**Ndst1 Bifunctional heparan sulfate N-deacetylase/N-sulfotransferase 1, Mus musculus [Q3UHN9]**

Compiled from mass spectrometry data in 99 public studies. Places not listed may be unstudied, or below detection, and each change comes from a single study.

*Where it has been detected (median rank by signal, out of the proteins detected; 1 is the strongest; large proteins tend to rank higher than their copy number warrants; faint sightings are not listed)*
• T-cell blasts	rank 100 of 4100 (1 study)
• blood myeloid cells	rank 1300 of 6000 (1 study)
• hepatoma cells	rank 2200 of 8600 (1 study)
• cerebrospinal fluid	rank 1200 of 1900 (3 studies, 740 to 1200)
• cortical cultures	rank 1900 of 4200 (1 study)
• cortical cultures (Mus musculus with Human alphaherpesvirus 1)	rank 1900 of 4100 (1 study)
• hepatocytes	rank 2500 of 7100 (2 studies)
• retina	rank 3500 of 7500 (2 studies, 3400 to 3600)
• primary neurons	rank 3900 of 9200 (1 study)
• kidney	rank 3700 of 8200 (2 studies, 2700 to 4800)
• GT1-7 cells	rank 2600 of 3700 (1 study)
• submandibular gland	rank 2600 of 3900 (1 study)
• lung neutrophils	rank 2800 of 4200 (1 study)
• liver	rank 3400 of 6200 (27 studies, middle half 2700 to 4000)
• embryo head	rank 3800 of 7400 (1 study)
• pancreas	rank 3800 of 7400 (2 studies, 3300 to 4200)
• lung	rank 3800 of 7400 (8 studies, middle half 3200 to 4500)
• Hepa 1-6 cells	rank 3900 of 7800 (1 study)
• fibroblasts	rank 4000 of 7900 (1 study)
• pancreatic islets	rank 4200 of 8500 (2 studies, 3900 to 4500)
• Th17 cells	rank 3800 of 6000 (1 study)
• brain	rank 4500 of 8300 (2 studies, 3400 to 5600)
• cortical neurons	rank 4200 of 6900 (3 studies, 3600 to 4500)
• liver sinusoidal endothelial cells	rank 4100 of 6500 (1 study)
• bEnd.3 cells	rank 3800 of 5600 (1 study)
• spinal cord stem cell cultures	rank 4600 of 7700 (1 study)
• hippocampus	rank 4400 of 6800 (1 study)
• astrocytes	rank 4200 of 6200 (1 study)
• embryonic fibroblasts	rank 4900 of 8200 (5 studies, 3300 to 5300)
• CD4+ T cells	rank 4500 of 7100 (1 study)
• BV-2 cells	rank 5000 of 8100 (1 study)
• MIN6 cells	rank 5100 of 8300 (1 study)
• Th2 cells	rank 4800 of 7200 (1 study)
• IMG microglial cells	rank 4900 of 7300 (1 study)
• spinal cord macrophages	rank 5300 of 8400 (1 study)
• forebrain	rank 5100 of 7600 (1 study)
• colon epithelial cells	rank 5100 of 7700 (1 study)
• hippocampal neurons	rank 5400 of 8000 (1 study)
• spleen	rank 5700 of 8600 (3 studies, 2900 to 6000)

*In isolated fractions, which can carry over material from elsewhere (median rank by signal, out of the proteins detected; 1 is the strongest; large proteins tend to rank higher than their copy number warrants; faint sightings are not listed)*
• T-cell blasts, exosomes	rank 110 of 3100 (1 study)
• brain endothelial cells, extracellular vesicles	rank 370 of 4900 (1 study)
• T-cell blasts, T-cell immunological synaptosomes	rank 520 of 3300 (1 study)
• lung, extracellular vesicles	rank 660 of 2600 (1 study)

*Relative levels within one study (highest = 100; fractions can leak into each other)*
• liver 100, kidney 70, brain 48
• liver 100, kidney 64, brain 47
• fractions of 4T1 cells: motile vesicles 100, 2800 g pellet 17, blebbisomes 9, large extracellular vesicles 5, down to small extracellular vesicles 4

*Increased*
• Compound 27 Elovl1 inhibitor (5 days) vs vehicle — cytoplasmic fraction of bone marrow cells from INR leukemic mice co-cultured with bone marrow endothelial cells — 1.7x (n=3)
• Compound 27 Elovl1 inhibitor (7 days) vs vehicle — membrane fraction of bone marrow cells from INR leukemic mice co-cultured with bone marrow endothelial cells — 1.6x (n=3)
• CD3/CD28 activation for 24 h vs non-stimulated, empty vector — primary CD4+ T cells from mice transduced with an empty vector — 1.6x (n=4)
• wild-type C. rodentium-attached cells (6 dpi) vs uninfected — EpCAM+ colonic epithelial cells sorted from distal colon of C57BL/6 mice — 1.7x (n=3)
• CRM12 C. rodentium-attached cells (6 dpi) vs uninfected — EpCAM+ colonic epithelial cells sorted from distal colon of C57BL/6 mice — 1.6x (n=3)
• 6-AN/Cys@ZIF-8 (24 h) vs untreated — mouse Hepa1-6 hepatoma cells — 1.6x (n=4)
• day 4 neutrophils vs day 0 progenitors, control cells — neutrophils differentiated from mouse Hoxb8 cells for 4 days vs mouse Hoxb8 cell-derived progenitors, before differentiation — 2.4x (n=3)
• treated vs untreated — ileum of mice — quantified only in ileum treated (n=8)
• DEN-induced tumor vs saline-treated liver — mitochondria isolated from liver of adult C3H/HeJ mice — 1.7x (n=8)
• hepatocyte Tsc1 knockout with RagA GTP vs wild type — livers of adult female mice after 24 h fasting — 1.4x (n=4)
• C26 tumour-bearing cachexia vs PBS control, both vehicle-treated — liver of adult male CD2F1 mice — 1.5x (n=4)
• 450 mOsm/l medium vs 350 mOsm/l control, both at 37 °C — quiescent primary lung fibroblasts from mice, grown to confluence in culture — 1.4x (n=2)

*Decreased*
• trametinib plus nintedanib (3 days) vs untreated — secreted proteins in concentrated culture supernatant of mouse 9091 pancreatic cancer cells — 2.9x (n=3)
• trametinib plus nintedanib (7 days) vs untreated — secreted proteins in concentrated culture supernatant of mouse 9091 pancreatic cancer cells — 4.8x (n=3)
• anti-CD40 (40 h) vs naive — B cells purified from lymph nodes of adult C57BL/6 mice — quantified only in naive (n=3)
• anti-IgM (40 h) vs naive — B cells purified from lymph nodes of adult C57BL/6 mice — quantified only in naive (n=3)
• anti-IgM + anti-CD40 (40 h) vs naive — B cells purified from lymph nodes of adult C57BL/6 mice — quantified only in naive (n=3)
• anti-IgM + anti-CD40 + IL-4 (40 h) vs naive — B cells purified from lymph nodes of adult C57BL/6 mice — quantified only in naive (n=3)
• anti-IgM + IL-4 (40 h) vs naive — B cells purified from lymph nodes of adult C57BL/6 mice — 3.4x (n=3)
• 4 weeks vs 1 week of age — brain of C57BL/6J mice — 2x (n=9)
• Acly shRNA knockdown vs control — mouse C3H10T1/2 cells — 1.9x (n=3)
• day 3 vs day 0 of reprogramming, wild-type — mouse embryonic fibroblasts and early iPSC colonies during reprogramming with Yamanaka factors — 1.9x (n=3)
• medium from Atg7 knockout adipocytes vs medium from wild type adipocytes, both on high-fat diet — medium conditioned for 24 h by gonadal white adipose tissue adipocytes from high-fat-diet-fed mice — 2.7x (n=4)
• advanced NASH (fibrotic) vs normal — liver of mice — 1.8x (n=8)
• liver-specific Lonp1 knockout vs wild type — liver of mice — 1.5x (n=3)
• old (24 months) vs young (3 months) — whole lung of C57BL/6 mice — quantified only in young (n=4)
• 32 °C vs 37 °C, both in 350 mOsm/l medium — quiescent primary lung fibroblasts from mice, grown to confluence in culture — 2.2x (n=2)
• Ndufs4 knockout vs non-targeting control — allograft tumors of mouse melanoma cells grown in C57BL/6 mice — 1.3x (n=4)
• BB94 vs DMSO — conditioned medium of cultured pancreatic cancer cells derived from KPCP mouse tumors — 1.8x (n=3)
• HDAC1 knockout vs wild type, under classical Th2 polarisation — in vitro polarised CD4+ T cells from spleen and lymph nodes of mice — 1.4x (n=4)

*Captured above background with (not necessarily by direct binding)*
• TurboID pull-down vs general negative control — TurboID streptavidin pull-downs from mouse embryonic fibroblast cells — 2.5x (n=5)
• LysoTag (L+) lysosome IP vs control (L-) IP — lysosome immunoprecipitates from liver of adult mice — 44x (n=3)

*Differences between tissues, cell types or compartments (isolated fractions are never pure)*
• MoVes vs small EVs — extracellular vesicles from mouse 4T1 breast cancer cells — 27x higher (n=3)
• MoVes vs large EVs — extracellular vesicles from mouse 4T1 breast cancer cells — 19x higher (n=3)
• kidney vs brain — Mus musculus — 1.4x higher (n=2)
• kidney vs brain — Mus musculus — 1.3x higher (n=2)
• liver vs brain — Mus musculus — 2.1x higher (n=2)
• TIS vs parental cell lysate — Mus musculus T-cell blasts — 7.9x lower (n=3)
• TIS vs parental cell lysate — Mus musculus T-cell blasts — 2.7x lower (n=3)
• exosomes vs parental cell lysate — Mus musculus T-cell blasts — 2x lower (n=3)
• CD8+ vs CD4+ T-cell blast lysate — Mus musculus T-cell blasts — 2.2x lower (n=3)